# Rab9 (MCG116026, isoform CRA_a), Mus musculus

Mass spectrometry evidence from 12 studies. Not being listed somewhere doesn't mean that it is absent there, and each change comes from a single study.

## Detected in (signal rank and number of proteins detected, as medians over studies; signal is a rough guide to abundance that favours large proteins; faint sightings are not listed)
• tendon [rank 900 of 2300 (1 study)]
• Hepa 1-6 cells [rank 1500 of 4500 (1 study)]
• NSC-34 cells [rank 2800 of 6300 (1 study)]
• AML12 cells [rank 2300 of 4100 (1 study)]
• striatum [rank 3200 of 7800 (1 study)]
• MH22a cells [rank 3500 of 6300 (1 study)]
• N9 microglia [rank 3600 of 6300 (1 study)]
• brain [rank 3600 of 6000 (3 studies, 1700 to 3600)]
• cortical astrocytes [rank 4300 of 6500 (1 study)]
• posterior presomitic mesoderm [rank 4700 of 7400 (1 study)]
• anterior presomitic mesoderm [rank 4800 of 7500 (1 study)]
• somites [rank 5100 of 7500 (1 study)]

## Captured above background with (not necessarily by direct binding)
• streptavidin pull-downs of V5-FZD4-BioID from mouse bEnd.3 brain endothelial cells vs streptavidin pull-downs of GFP-BioID from mouse bEnd.3 brain endothelial cells; FZD4-BioID pull-down vs GFP-BioID pull-down: 2.7-fold (n=2)

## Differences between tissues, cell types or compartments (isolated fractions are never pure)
• Mus musculus; liver vs brain: 1.5-fold higher (n=2)

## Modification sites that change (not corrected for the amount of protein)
• S179 phosphorylation (Q0PD48): quiescent primary lung fibroblasts from mice, grown to confluence in culture; 450 mOsm/l medium vs 350 mOsm/l control, both at 37 °C: 1.6-fold higher (n=2)